Title: BT_1558 (OMP_b-brl domain-containing protein), Bacteroides thetaiotaomicron [Q8A7G6]

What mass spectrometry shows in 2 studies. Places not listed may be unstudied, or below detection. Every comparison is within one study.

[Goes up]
• glucose-6-phosphate dehydrogenase (BT1221) deletion vs wild type [outer membrane vesicles from cultures of Bacteroides thetaiotaomicron VPI-5482]: 3.8× (n=5)
• BT1221 (G6PDH) deletion vs wild type [whole cells of Bacteroides thetaiotaomicron VPI-5482]: 1.8× (n=6)
• rokA (glucokinase) deletion vs wild type [whole cells of Bacteroides thetaiotaomicron VPI-5482]: 1.6× (n=5)